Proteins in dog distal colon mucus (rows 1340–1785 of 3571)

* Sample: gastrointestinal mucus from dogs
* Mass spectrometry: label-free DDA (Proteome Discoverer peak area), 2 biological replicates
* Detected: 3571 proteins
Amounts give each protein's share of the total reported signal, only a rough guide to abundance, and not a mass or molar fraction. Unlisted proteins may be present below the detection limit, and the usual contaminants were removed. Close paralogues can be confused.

1340. Aldo-keto reductase family 1 member E2 (AKR1E2) [45 ppm]
1341. Ankyrin repeat and sterile alpha motif domain containing 4B (ANKS4B) [45 ppm]
1342. Diaphanous related formin 1 (DIAPH1) [45 ppm]
1343. Nucleosome assembly protein 1 like 4 (NAP1L4) [44 ppm]
1344. Farnesyl diphosphate synthase (FDPS) [44 ppm]
1345. Ig-like domain-containing protein (A0A5F4DGD5) [44 ppm]
1346. Protein kinase C delta type (PRKCD) [44 ppm]
1347. Galectin (A0A5F4D709) [44 ppm]
1348. Signal peptidase complex subunit 2 (SPCS2) [44 ppm]
1349. Erbb2 interacting protein (ERBIN) [44 ppm]
1350. Uncharacterized protein (A0A5F4CDF9) [44 ppm]
1351. DHFR domain-containing protein (DHFR) [44 ppm]
1352. Pterin-4 alpha-carbinolamine dehydratase 1 (PCBD1) [44 ppm]
1353. Elongin B (ELOB) [44 ppm]
1354. Secernin 2 (SCRN2) [44 ppm]
1355. Kinectin 1 (KTN1) [44 ppm]
1356. Serine/threonine-protein phosphatase (PPP6C) [44 ppm]
1357. Prothrombin (F2) [44 ppm]
1358. Cytoplasmic FMR1 interacting protein 2 (CYFIP2) [44 ppm]
1359. Acidic nuclear phosphoprotein 32 family member E (ANP32E) [44 ppm]
1360. DnaJ heat shock protein family (Hsp40) member C3 (DNAJC3) [44 ppm]
1361. Eukaryotic translation initiation factor 3 subunit M (EIF3M) [43 ppm]
1362. Dihydrolipoamide acetyltransferase component of pyruvate dehydrogenase complex (DBT) [43 ppm]
1363. Dynein cytoplasmic 1 intermediate chain 2 (DYNC1I2) [43 ppm]
1364. Eukaryotic translation initiation factor 2 subunit beta (EIF2S2) [43 ppm]
1365. Spectrin repeat containing nuclear envelope protein 2 (SYNE2) [43 ppm]
1366. Uncharacterized protein (A0A5F4CDJ7) [43 ppm]
1367. Diacylglycerol kinase (DGKA) [43 ppm]
1368. Neuroplastin (NPTN) [43 ppm]
1369. Uncharacterized protein (MAGOHB) [43 ppm]
1370. Hexosaminidase subunit beta (HEXB) [43 ppm]
1371. Uncharacterized protein (TOMM22) [43 ppm]
1372. Family with sequence similarity 49 member B (CYRIB) [42 ppm]
1373. Transcription factor BTF3 (BTF3) [42 ppm]
1374. Inositol monophosphatase domain containing 1 (BPNT2) [42 ppm]
1375. Calpain 2 (CAPN2) [42 ppm]
1376. Glycerol-3-phosphate dehydrogenase (GPD1) [42 ppm]
1377. Dimethylaniline monooxygenase (FMO4) [42 ppm]
1378. Dimethylaniline monooxygenase (LOC490346) [42 ppm]
1379. Mitogen-activated protein kinase (MAPK8) [42 ppm]
1380. Solute carrier family 13 member 2 (SLC13A2) [42 ppm]
1381. S100 calcium binding protein A8 (S100A8) [42 ppm]
1382. Serine hydroxymethyltransferase (SHMT2) [42 ppm]
1383. Serine/threonine-protein phosphatase 2A 56 kDa regulatory subunit (PPP2R5D) [42 ppm]
1384. Glycerate kinase (GLYCTK) [41 ppm]
1385. Structural maintenance of chromosomes protein (SMC1A) [41 ppm]
1386. Dolichol-phosphate mannosyltransferase subunit 1 (DPM1) [41 ppm]
1387. Dynein light chain (DYNLL2) [41 ppm]
1388. Ferrochelatase (FECH) [41 ppm]
1389. Uncharacterized protein (A0A5F4D5S2) [41 ppm]
1390. Adaptor protein, phosphotyrosine interacting with PH domain and leucine zipper 2 (APPL2) [41 ppm]
1391. NADH:ubiquinone oxidoreductase subunit B9 (NDUFB9) [41 ppm]
1392. Protein-serine/threonine kinase (PDK3) [41 ppm]
1393. Sortilin (SORT1) [41 ppm]
1394. HIV-1 Tat interactive protein 2 (HTATIP2) [41 ppm]
1395. CD74 molecule (CD74) [41 ppm]
1396. U6 snRNA-associated Sm-like protein LSm4 (LSM4) [41 ppm]
1397. Galactose-3-O-sulfotransferase 2 (GAL3ST2) [41 ppm]
1398. ADP ribosylation factor guanine nucleotide exchange factor 2 (ARFGEF2) [41 ppm]
1399. Insulin like growth factor 2 mRNA binding protein 2 (IGF2BP2) [41 ppm]
1400. Zinc finger protein 326 (ZNF326) [41 ppm]
1401. DnaJ homolog subfamily B member 11 (DNAJB11) [41 ppm]
1402. Glucosamine (UDP-N-acetyl)-2-epimerase/N-acetylmannosamine kinase (GNE) [40 ppm]
1403. Peptidylprolyl isomerase (FKBP2) [40 ppm]
1404. Vesicle-fusing ATPase (NSF) [40 ppm]
1405. Oxysterol-binding protein (OSBP) [40 ppm]
1406. Unc-93 homolog B1, TLR signaling regulator (UNC93B1) [40 ppm]
1407. Basic leucine zipper and W2 domains 2 (BZW2) [40 ppm]
1408. DEK proto-oncogene (DEK) [40 ppm]
1409. BRO1 domain and CAAX motif containing (BROX) [40 ppm]
1410. RRM domain-containing protein (A0A5F4CBH3) [40 ppm]
1411. Glycylpeptide N-tetradecanoyltransferase (NMT1) [40 ppm]
1412. Dipeptidyl peptidase 1 (CTSC) [40 ppm]
1413. Single-pass membrane protein with aspartate rich tail 1 (SMDT1) [39 ppm]
1414. Glutaryl-CoA dehydrogenase (GCDH) [39 ppm]
1415. Mannose-6-phosphate isomerase (MPI) [39 ppm]
1416. Inter-alpha-trypsin inhibitor heavy chain 4 (ITIH4) [39 ppm]
1417. Carbonic anhydrase (CA13) [39 ppm]
1418. Calmin (CLMN) [39 ppm]
1419. Ubiquitin specific peptidase 7 (USP7) [39 ppm]
1420. Guanylate cyclase (GUCY2C) [39 ppm]
1421. Fumarylacetoacetate hydrolase domain containing 1 (FAHD1) [39 ppm]
1422. Eukaryotic translation initiation factor 3 subunit D (EIF3D) [39 ppm]
1423. Uncharacterized protein (A0A5F4CWD2) [39 ppm]
1424. Septin 8 (SEPTIN8) [39 ppm]
1425. Fructose-bisphosphatase 2 (FBP2) [39 ppm]
1426. Cytochrome c oxidase subunit (LOC612644) [38 ppm]
1427. Acyl-CoA thioesterase 6 (ACOT6) [38 ppm]
1428. BRICK1 subunit of SCAR/WAVE actin nucleating complex (BRK1) [38 ppm]
1429. Lactate dehydrogenase D (LDHD) [38 ppm]
1430. Calponin (CNN1) [38 ppm]
1431. Plexin B2 (PLXNB2) [38 ppm]
1432. Cytochrome P450 family 2 subfamily J member 2 (CYP2J2) [38 ppm]
1433. Proteasome 26S subunit, ATPase 4 (PSMC4) [38 ppm]
1434. DENN domain containing 2D (DENND2D) [38 ppm]
1435. Glutaminyl-tRNA synthetase (QARS1) [38 ppm]
1436. Enah/Vasp-like (EVL) [38 ppm]
1437. Acyl-CoA synthetase long chain family member 1 (ACSL1) [38 ppm]
1438. RuvB-like helicase (RUVBL1) [38 ppm]
1439. 60S ribosomal protein L29 (RPL29) [37 ppm]
1440. Ig-like domain-containing protein (E2RTC1) [37 ppm]
1441. Ig-like domain-containing protein (DLA-DQA1) [37 ppm]
1442. NADH:ubiquinone oxidoreductase subunit A6 (NDUFA6) [37 ppm]
1443. Calpain 5 (CAPN5) [37 ppm]
1444. ATP binding cassette subfamily D member 3 (ABCD3) [37 ppm]
1445. Small nuclear ribonucleoprotein U1 subunit 70 (SNRNP70) [37 ppm]
1446. Ribonucloprotein (SNU13) [37 ppm]
1447. Ceruloplasmin (CP) [37 ppm]
1448. Family with sequence similarity 234 member A (FAM234A) [37 ppm]
1449. Acyl-CoA synthetase bubblegum family member 1 (ACSBG1) [37 ppm]
1450. Plakophilin 3 (PKP3) [37 ppm]
1451. Carnosine dipeptidase 1 (CNDP1) [37 ppm]
1452. Uncharacterized protein (PSMD5) [37 ppm]
1453. Polyribonucleotide nucleotidyltransferase 1 (PNPT1) [37 ppm]
1454. Mitochondrial carrier 2 (MTCH2) [37 ppm]
1455. CDGSH iron sulfur domain 2 (CISD2) [37 ppm]
1456. HIT domain-containing protein (HINT1) [37 ppm]
1457. Magnesium transporter 1 (MAGT1) [37 ppm]
1458. Elongation factor G, mitochondrial (GFM1) [37 ppm]
1459. PITH domain containing 1 (PITHD1) [37 ppm]
1460. Mitochondrial ribosomal protein L2 (MRPL2) [37 ppm]
1461. Abhydrolase domain containing 11 (ABHD11) [37 ppm]
1462. Cytochrome P450 family 20 subfamily A member 1 (CYP20A1) [37 ppm]
1463. PX domain-containing protein (SLC7A3) [37 ppm]
1464. Secretory carrier-associated membrane protein (SCAMP2) [37 ppm]
1465. CWC27 spliceosome associated cyclophilin (CWC27) [36 ppm]
1466. Acyl-CoA thioesterase 9 (ACOT9) [36 ppm]
1467. Proteasome subunit beta (PSMB6) [36 ppm]
1468. Prefoldin subunit 2 (PFDN2) [36 ppm]
1469. Transglutaminase 2 (TGM2) [36 ppm]
1470. Enoyl-CoA hydratase 1 (ECH1) [36 ppm]
1471. Cytoskeleton associated protein 4 (CKAP4) [36 ppm]
1472. Receptor interacting serine/threonine kinase 4 (RIPK4) [36 ppm]
1473. 40S ribosomal protein S11 (RPS11) [36 ppm]
1474. Small RNA binding exonuclease protection factor La (SSB) [36 ppm]
1475. G protein-coupled receptor class C group 5 member A (GPRC5A) [36 ppm]
1476. Sortilin related receptor 1 (SORL1) [36 ppm]
1477. Mitochondrial ribosomal protein L15 (MRPL15) [36 ppm]
1478. Leucine rich repeat containing 1 (LRRC1) [36 ppm]
1479. BcrAD_BadFG domain-containing protein (NAGK) [36 ppm]
1480. Isoleucyl-tRNA synthetase 2, mitochondrial (IARS2) [36 ppm]
1481. NDRG family member 2 (NDRG2) [36 ppm]
1482. Spectrin beta chain (SPTBN2) [35 ppm]
1483. Villin like (VILL) [35 ppm]
1484. 2,4-dienoyl-CoA reductase 1 (DECR1) [35 ppm]
1485. Dedicator of cytokinesis 1 (DOCK1) [35 ppm]
1486. 60S ribosomal protein L18a (RPL18A) [35 ppm]
1487. Glutamine-dependent NAD(+) synthetase (NADSYN1) [35 ppm]
1488. NHL repeat containing 2 (NHLRC2) [35 ppm]
1489. Abhydrolase domain containing 12 (ABHD12) [35 ppm]
1490. Solute carrier family 44 member 4 (SLC44A4) [35 ppm]
1491. Mitochondrial amidoxime reducing component 2 (MTARC2) [35 ppm]
1492. Cleavage and polyadenylation specificity factor subunit 5 (E2QUJ4) [35 ppm]
1493. Peptidylprolyl isomerase (FKBP3) [35 ppm]
1494. Cold shock domain containing E1 (CSDE1) [35 ppm]
1495. Kinesin family member 5C (KIF5C) [35 ppm]
1496. Rho guanine nucleotide exchange factor 16 (ARHGEF16) [35 ppm]
1497. V-type proton ATPase subunit C (ATP6V1C1) [35 ppm]
1498. Translin (TSN) [34 ppm]
1499. Splicing factor 3b subunit 6 (SF3B6) [34 ppm]
1500. Endoplasmic reticulum metallopeptidase 1 (ERMP1) [34 ppm]
1501. Leucine rich repeat containing 19 (LRRC19) [34 ppm]
1502. Pre-mRNA processing factor 8 (PRPF8) [34 ppm]
1503. Ubiquitin conjugating enzyme E2 I (UBE2I) [34 ppm]
1504. Mitochondrial antiviral signaling protein (MAVS) [34 ppm]
1505. Delta-aminolevulinic acid dehydratase (ALAD) [34 ppm]
1506. Integrin subunit alpha V (ITGAV) [34 ppm]
1507. Protein kinase domain-containing protein (STK25) [34 ppm]
1508. Endoplasmic reticulum oxidoreductase 1 alpha (ERO1A) [34 ppm]
1509. Saccharopine dehydrogenase (putative) (SCCPDH) [34 ppm]
1510. DnaJ heat shock protein family (Hsp40) member A1 (DNAJA1) [34 ppm]
1511. Transcription factor A, mitochondrial (TFAM) [34 ppm]
1512. Methyltransferase like 26 (METTL26) [34 ppm]
1513. Phosphatidylinositol transfer protein beta (PITPNB) [34 ppm]
1514. DCN1-like protein (DCUN1D1) [34 ppm]
1515. Elongation factor Tu GTP binding domain containing 2 (EFTUD2) [34 ppm]
1516. Peptidyl-prolyl cis-trans isomerase (PPIH) [34 ppm]
1517. Fermitin family member 1 (FERMT1) [34 ppm]
1518. Chromosome 21 C11orf54 homolog (C21H11orf54) [34 ppm]
1519. Polypyrimidine tract binding protein 3 (PTBP3) [34 ppm]
1520. Eukaryotic translation initiation factor 3 subunit E (EIF3E) [34 ppm]
1521. LRR binding FLII interacting protein 1 (LRRFIP1) [34 ppm]
1522. ADAM metallopeptidase domain 10 (ADAM10) [33 ppm]
1523. Calmodulin like 4 (CALML4) [33 ppm]
1524. Ras suppressor protein 1 (RSU1) [33 ppm]
1525. Mucin 1, cell surface associated (MUC1) [33 ppm]
1526. SRP receptor subunit beta (SRPRB) [33 ppm]
1527. Proteasome activator subunit 3 (PSME3) [33 ppm]
1528. Extended synaptotagmin 2 (ESYT2) [33 ppm]
1529. Cystathionine gamma-lyase (CTH) [33 ppm]
1530. Uncharacterized protein (J9P2T7) [33 ppm]
1531. Uncharacterized protein (NDUFA4) [33 ppm]
1532. Solute carrier family 5 member 8 (SLC5A8) [33 ppm]
1533. Myosin IC (MYO1C) [33 ppm]
1534. Small nuclear ribonucleoprotein Sm D2 (SNRPD2) [33 ppm]
1535. Elongation factor Ts, mitochondrial (TSFM) [33 ppm]
1536. Uncharacterized protein (MRPS22) [33 ppm]
1537. Proteasome 26S subunit, non-ATPase 4 (PSMD4) [33 ppm]
1538. Muscleblind like splicing regulator 3 (MBNL3) [33 ppm]
1539. Calcium-transporting ATPase (ATP2B2) [33 ppm]
1540. SEC23 interacting protein (SEC23IP) [32 ppm]
1541. Uncharacterized protein (IER3IP1) [32 ppm]
1542. Mitochondrial calcium uptake 2 (MICU2) [32 ppm]
1543. Sulfate transporter (SLC26A2) [32 ppm]
1544. ATP binding cassette subfamily E member 1 (ABCE1) [32 ppm]
1545. Tubulin-specific chaperone A (TBCA) [32 ppm]
1546. Methylthioribulose-1-phosphate dehydratase (APIP) [32 ppm]
1547. Transmembrane protein 236 (TMEM236) [32 ppm]
1548. BCL2 like 13 (BCL2L13) [32 ppm]
1549. Sorting nexin 3 (SNX3) [32 ppm]
1550. Reticulon (RTN4) [32 ppm]
1551. Protein arginine methyltransferase 1 (PRMT1) [32 ppm]
1552. NAD-dependent protein deacylase sirtuin-5, mitochondrial (SIRT5) [32 ppm]
1553. Actin related protein 1B (ACTR1B) [32 ppm]
1554. Aamy domain-containing protein (SLC3A2) [32 ppm]
1555. Exportin 1 (XPO1) [32 ppm]
1556. High mobility group box 3 (HMGB3) [32 ppm]
1557. Peptidylprolyl isomerase (ELL) [32 ppm]
1558. Inositol polyphosphate-1-phosphatase (INPP1) [32 ppm]
1559. Pleckstrin homology domain containing A6 (PLEKHA6) [32 ppm]
1560. Hypoxanthine phosphoribosyltransferase (HPRT1) [32 ppm]
1561. KH-type splicing regulatory protein (KHSRP) [32 ppm]
1562. DHFR domain-containing protein (A0A5F4BUQ1) [32 ppm]
1563. U6 snRNA-associated Sm-like protein LSm3 (LSM3) [32 ppm]
1564. AP-2 complex subunit alpha (AP2A1) [32 ppm]
1565. Myosin VB (MYO5B) [32 ppm]
1566. STE20 like kinase (SLK) [32 ppm]
1567. Mitochondrial ribosomal protein L37 (MRPL37) [32 ppm]
1568. Microtubule-associated protein (MAP4) [32 ppm]
1569. Rieske domain-containing protein (J9P2P0) [31 ppm]
1570. UDP-N-acetylglucosamine pyrophosphorylase 1 (UAP1) [31 ppm]
1571. RRM domain-containing protein (RALY) [31 ppm]
1572. Mitochondrial ribosomal protein S21 (MRPS21) [31 ppm]
1573. Vacuolar protein sorting 4 homolog B (VPS4B) [31 ppm]
1574. Purine rich element binding protein A (PURA) [31 ppm]
1575. Rho-associated protein kinase (ROCK2) [31 ppm]
1576. Adducin 3 (ADD3) [31 ppm]
1577. Charged multivesicular body protein 6 (CHMP6) [31 ppm]
1578. Leucyl-tRNA synthetase (LARS1) [31 ppm]
1579. Myosin IF (MYO1F) [31 ppm]
1580. Transient receptor potential cation channel subfamily M member 4 (TRPM4) [31 ppm]
1581. 3-hydroxyisobutyrate dehydrogenase (HIBADH) [31 ppm]
1582. DnaJ heat shock protein family (Hsp40) member C8 (DNAJC8) [31 ppm]
1583. Peptidase S1 domain-containing protein (LOC478196) [31 ppm]
1584. Mitochondrial ribosomal protein S23 (MRPS23) [31 ppm]
1585. Bcl-2-like protein 2 (PABPN1) [31 ppm]
1586. Proline rich coiled-coil 1 (PRRC1) [31 ppm]
1587. Uncharacterized protein (ETF1) [31 ppm]
1588. Mitogen-activated protein kinase (MAPK13) [31 ppm]
1589. Uncharacterized protein (NRAS) [31 ppm]
1590. Parvin alpha (PARVA) [31 ppm]
1591. NOP58 ribonucleoprotein (NOP58) [31 ppm]
1592. ATP binding cassette subfamily B member 10 (ABCB10) [31 ppm]
1593. Uncharacterized protein (LOC475497) [31 ppm]
1594. GLOBIN domain-containing protein (LOC100855600) [31 ppm]
1595. Integrin subunit alpha 3 (ITGA3) [31 ppm]
1596. Casein kinase II subunit beta (CSNK2B) [31 ppm]
1597. Thimet oligopeptidase 1 (THOP1) [31 ppm]
1598. Protein phosphatase, Mg2+/Mn2+ dependent 1A (PPM1A) [31 ppm]
1599. Casein kinase 1 alpha 1 (CSNK1A1) [31 ppm]
1600. Ubiquitin specific peptidase 47 (USP47) [31 ppm]
1601. Coiled-coil domain containing 47 (CCDC47) [30 ppm]
1602. Prenylcysteine oxidase 1 (PCYOX1) [30 ppm]
1603. Metaxin 1 (MTX1) [30 ppm]
1604. Microtubule associated protein RP/EB family member 2 (MAPRE2) [30 ppm]
1605. Mitogen-activated protein kinase kinase 4 (MAP2K4) [30 ppm]
1606. Sodium/hydrogen exchanger (SLC9A3) [30 ppm]
1607. Nicotinamide phosphoribosyltransferase (NAMPT) [30 ppm]
1608. Integrin subunit alpha 2 (ITGA2) [30 ppm]
1609. Cytidine monophosphate N-acetylneuraminic acid synthetase (CMAS) [30 ppm]
1610. Late endosomal/lysosomal adaptor, MAPK and MTOR activator 3 (LAMTOR3) [30 ppm]
1611. Small nuclear ribonucleoprotein polypeptide A' (SNRPA1) [30 ppm]
1612. Leucine rich repeat containing 7 (LRRC7) [30 ppm]
1613. Histidyl-tRNA synthetase (HARS1) [30 ppm]
1614. AP-3 complex subunit beta (AP3B1) [30 ppm]
1615. Amino acid transporter (SLC1A5) [30 ppm]
1616. Aldose 1-epimerase (GALM) [29 ppm]
1617. RNA binding protein with serine rich domain 1 (RNPS1) [29 ppm]
1618. Serpin family F member 2 (SERPINF2) [29 ppm]
1619. Splicing factor 3b subunit 1 (SF3B1) [29 ppm]
1620. Selenoprotein T (SELENOT) [29 ppm]
1621. Leucine zipper and CTNNBIP1 domain containing (LZIC) [29 ppm]
1622. 1,4-alpha-glucan branching enzyme 1 (GBE1) [29 ppm]
1623. BCL2 associated X, apoptosis regulator (BAX) [29 ppm]
1624. STIP1 homology and U-box containing protein 1 (STUB1) [29 ppm]
1625. Nicalin (NCLN) [29 ppm]
1626. Retinol binding protein 4 (RBP4) [29 ppm]
1627. Citrate lyase beta like (CLYBL) [29 ppm]
1628. Solute carrier family 39 member 4 (SLC39A4) [29 ppm]
1629. Histone deacetylase 2 (HDAC2) [29 ppm]
1630. AP-1 complex subunit mu-1 (AP1M1) [29 ppm]
1631. Heterochromatin protein 1 binding protein 3 (HP1BP3) [29 ppm]
1632. Pentatricopeptide repeat domain 3 (PTCD3) [29 ppm]
1633. Acyl-coenzyme A oxidase (ACOX3) [29 ppm]
1634. Pseudouridine 5'-phosphatase (PUDP) [29 ppm]
1635. Rho GTPase activating protein 17 (ARHGAP17) [29 ppm]
1636. RuvB-like helicase (RUVBL2) [29 ppm]
1637. B-box and SPRY domain containing (BSPRY) [29 ppm]
1638. Growth factor receptor bound protein 2 (GRB2) [29 ppm]
1639. Regulator of microtubule dynamics 1 (RMDN1) [29 ppm]
1640. Glutathione peroxidase (GPX2) [28 ppm]
1641. WD repeat domain 61 (WDR61) [28 ppm]
1642. Leucine zipper protein 1 (LUZP1) [28 ppm]
1643. Programmed cell death 5 (PDCD5) [28 ppm]
1644. EH domain containing 4 (EHD4) [28 ppm]
1645. Pyridoxal phosphate homeostasis protein (PLPBP) [28 ppm]
1646. Regulator of microtubule dynamics 3 (RMDN3) [28 ppm]
1647. EH domain containing 3 (EHD3) [28 ppm]
1648. V-type proton ATPase subunit a (ATP6V0A1) [28 ppm]
1649. Platelet-activating factor acetylhydrolase (PAFAH2) [28 ppm]
1650. Plasminogen receptor with a C-terminal lysine (PLGRKT) [28 ppm]
1651. Suppression of tumorigenicity 14 (ST14) [28 ppm]
1652. Eukaryotic translation initiation factor 4 gamma 2 (EIF4G2) [28 ppm]
1653. Succinate dehydrogenase complex subunit C (SDHC) [28 ppm]
1654. Insulin degrading enzyme (IDE) [28 ppm]
1655. Mitochondrial ribosomal protein S34 (MRPS34) [28 ppm]
1656. Uncharacterized protein (SDCBP) [28 ppm]
1657. F11 receptor (F11R) [28 ppm]
1658. Dicarbonyl and L-xylulose reductase (DCXR) [28 ppm]
1659. Trans-2,3-enoyl-CoA reductase (TECR) [28 ppm]
1660. Insulin like growth factor 2 mRNA binding protein 3 (IGF2BP3) [28 ppm]
1661. Mitochondrial ribosomal protein L24 (MRPL24) [28 ppm]
1662. Syntaxin 7 (STX7) [28 ppm]
1663. RRM domain-containing protein (J9P1K6) [28 ppm]
1664. Scaffold attachment factor B (SAFB) [28 ppm]
1665. Alanyl-tRNA synthetase (AARS1) [27 ppm]
1666. Calcium and integrin binding 1 (CIB1) [27 ppm]
1667. Chymotrypsin like (CTRL) [27 ppm]
1668. Solute carrier family 27 member 4 (SLC27A4) [27 ppm]
1669. Sorting nexin (SNX9) [27 ppm]
1670. Pre-mRNA processing factor 19 (PRPF19) [27 ppm]
1671. Lipase (LIPA) [27 ppm]
1672. Phospholipase A2 activating protein (PLAA) [27 ppm]
1673. RAN binding protein 2 (RANBP2) [27 ppm]
1674. LRR binding FLII interacting protein 2 (LRRFIP2) [27 ppm]
1675. Adaptor related protein complex 3 subunit sigma 1 (AP3S1) [27 ppm]
1676. Solute carrier family 44 member 1 (SLC44A1) [27 ppm]
1677. Plasminogen (PLG) [27 ppm]
1678. N-acetylated alpha-linked acidic dipeptidase 2 (NAALAD2) [27 ppm]
1679. Kelch domain containing 7A (KLHDC7A) [27 ppm]
1680. Early endosome antigen 1 (EEA1) [27 ppm]
1681. Ribosomal protein S5 (RPS5) [27 ppm]
1682. TAR DNA binding protein (TARDBP) [27 ppm]
1683. Arrestin beta 1 (ARRB1) [27 ppm]
1684. Nucleoporin 210 (NUP210) [27 ppm]
1685. Polysacc_synt_4 domain-containing protein (PBDC1) [27 ppm]
1686. Breast carcinoma amplified sequence 1 (BCAS1) [27 ppm]
1687. H1 histone family member 0 (H1-0) [27 ppm]
1688. Peptidylprolyl isomerase (FKBP5) [27 ppm]
1689. ER membrane protein complex subunit 1 (EMC1) [27 ppm]
1690. Mitochondrial import inner membrane translocase subunit TIM17 (SLC35A2) [27 ppm]
1691. Peptidase, mitochondrial processing beta subunit (PMPCB) [27 ppm]
1692. Isochorismatase domain containing 1 (ISOC1) [27 ppm]
1693. NPL4 homolog, ubiquitin recognition factor (NPLOC4) [27 ppm]
1694. Unc-45 myosin chaperone A (UNC45A) [27 ppm]
1695. Malonyl-CoA-acyl carrier protein transacylase (MCAT) [27 ppm]
1696. Acyl-CoA synthetase short chain family member 2 (ACSS2) [27 ppm]
1697. Methylmalonyl-CoA epimerase (MCEE) [26 ppm]
1698. Glutaminase (GLS) [26 ppm]
1699. ArfGAP with dual PH domains 1 (ADAP1) [26 ppm]
1700. G protein-coupled receptor class C group 5 member D (GPRC5D) [26 ppm]
1701. RNA-binding protein 8A (RBM8A) [26 ppm]
1702. Dynactin subunit 3 (DCTN3) [26 ppm]
1703. Lactamase beta 2 (LACTB2) [26 ppm]
1704. Tetraspanin (TSPAN15) [26 ppm]
1705. Eukaryotic translation initiation factor 3 subunit F (EIF3F) [26 ppm]
1706. BCL2 associated athanogene 1 (BAG1) [26 ppm]
1707. Peptidase M20 domain containing 1 (PM20D1) [26 ppm]
1708. PDZ domain containing 11 (PDZD11) [26 ppm]
1709. Trans-1,2-dihydrobenzene-1,2-diol dehydrogenase (DHDH) [26 ppm]
1710. Translocated promoter region, nuclear basket protein (TPR) [26 ppm]
1711. Mono-ADP ribosylhydrolase 1 (MACROD1) [26 ppm]
1712. Non-specific serine/threonine protein kinase (PRKAA1) [26 ppm]
1713. Chloride channel protein (CLCN2) [26 ppm]
1714. Dynein light intermediate chain (DYNC1LI2) [26 ppm]
1715. Hydroxyacylglutathione hydrolase (HAGH) [26 ppm]
1716. Serine and arginine rich splicing factor 9 (SRSF9) [26 ppm]
1717. Carboxypeptidase D (CPD) [26 ppm]
1718. Nitrilase family member 2 (NIT2) [26 ppm]
1719. Band 4.1-like protein 5 (EPB41L5) [26 ppm]
1720. Glyoxylate and hydroxypyruvate reductase (GRHPR) [26 ppm]
1721. Small nuclear ribonucleoprotein U5 subunit 200 (SNRNP200) [26 ppm]
1722. Tyrosine--tRNA ligase (YARS1) [26 ppm]
1723. Transcription factor BTF3 (BTF3L4) [26 ppm]
1724. Mitogen-activated protein kinase (MAPK9) [26 ppm]
1725. Eukaryotic translation initiation factor 4 gamma 3 (EIF4G3) [26 ppm]
1726. Mitochondrial ribosomal protein L44 (MRPL44) [26 ppm]
1727. Alpha-mannosidase (MAN2A1) [25 ppm]
1728. Target of myb1 membrane trafficking protein (TOM1) [25 ppm]
1729. Adaptor protein, phosphotyrosine interacting with PH domain and leucine zipper 1 (APPL1) [25 ppm]
1730. Complement factor I (CFI) [25 ppm]
1731. Golgi reassembly stacking protein 2 (GORASP2) [25 ppm]
1732. Mitogen-activated protein kinase (MAPK14) [25 ppm]
1733. Nudix hydrolase 12 (NUDT12) [25 ppm]
1734. GIPC PDZ domain containing family member 1 (GIPC1) [25 ppm]
1735. Farnesyltransferase, CAAX box, alpha (FNTA) [25 ppm]
1736. Polypeptide N-acetylgalactosaminyltransferase (GALNT2) [25 ppm]
1737. Uncharacterized protein (GK) [25 ppm]
1738. Uncharacterized protein (CFB) [25 ppm]
1739. EMAP like 4 (EML4) [25 ppm]
1740. Coenzyme A synthase (COASY) [25 ppm]
1741. Nucleosome assembly protein 1 like 1 (NAP1L1) [25 ppm]
1742. Sec1 family domain containing 1 (SCFD1) [25 ppm]
1743. Inosine triphosphate pyrophosphatase (ITPA) [25 ppm]
1744. Solute carrier family 51 beta subunit (SLC51B) [25 ppm]
1745. Uncharacterized protein (MYCBP) [25 ppm]
1746. Ras homolog, mTORC1 binding (RHEB) [25 ppm]
1747. Protein kinase domain-containing protein (MYLK4) [25 ppm]
1748. Uncharacterized protein (CAPRIN1) [25 ppm]
1749. Leucine rich alpha-2-glycoprotein 1 (LRG1) [25 ppm]
1750. Microtubule associated protein 7 (MAP7) [25 ppm]
1751. Dynactin subunit 4 (DCTN4) [24 ppm]
1752. Destrin, actin depolymerizing factor (DSTN) [24 ppm]
1753. Mitochondrial ribosomal protein L1 (MRPL1) [24 ppm]
1754. Histone deacetylase 1 (HDAC1) [24 ppm]
1755. Integrin beta (ITGB3) [24 ppm]
1756. Desmin (DES) [24 ppm]
1757. Uncharacterized protein (LOC102153864) [24 ppm]
1758. CUB and zona pellucida like domains 1 (CUZD1) [24 ppm]
1759. Inter-alpha-trypsin inhibitor heavy chain 2 (ITIH2) [24 ppm]
1760. Ig-like domain-containing protein (A0A5F4DJ18) [24 ppm]
1761. Abhydrolase domain containing 16A (ABHD16A) [24 ppm]
1762. Uncharacterized protein (VPS4A) [24 ppm]
1763. SEC24 homolog A, COPII coat complex component (SEC24A) [24 ppm]
1764. Acyl-CoA binding domain containing 3 (ACBD3) [24 ppm]
1765. Stromal interaction molecule 1 (STIM1) [24 ppm]
1766. Eukaryotic translation initiation factor 4B (EIF4B) [24 ppm]
1767. PX domain-containing protein (A0A5F4CFV9) [24 ppm]
1768. Ubiquitin like modifier activating enzyme 7 (UBA7) [24 ppm]
1769. Derlin (DERL1) [24 ppm]
1770. CAAX prenyl protease (ZMPSTE24) [24 ppm]
1771. ATP binding cassette subfamily G member 2 (ABCG2) [24 ppm]
1772. Armadillo repeat containing 10 (ARMC10) [24 ppm]
1773. IST1 factor associated with ESCRT-III (IST1) [24 ppm]
1774. Protein disulfide isomerase family A member 5 (PDIA5) [24 ppm]
1775. Discs large MAGUK scaffold protein 1 (DLG1) [24 ppm]
1776. Aldehyde dehydrogenase family 16 member A1 (ALDH16A1) [24 ppm]
1777. Enoyl-CoA delta isomerase 2 (ECI2) [24 ppm]
1778. Syntaxin-binding protein 2 (STXBP2) [24 ppm]
1779. Spectrin alpha, erythrocytic 1 (SPTA1) [24 ppm]
1780. Tripeptidyl peptidase 2 (TPP2) [24 ppm]
1781. Serine and arginine rich splicing factor 10 (SRSF10) [24 ppm]
1782. Uncharacterized protein (FOLH1) [24 ppm]
1783. Uncharacterized protein (LGALS1) [24 ppm]
1784. Serine and arginine rich splicing factor 2 (SRSF2) [24 ppm]
1785. G1 to S phase transition 1 (GSPT1) [23 ppm]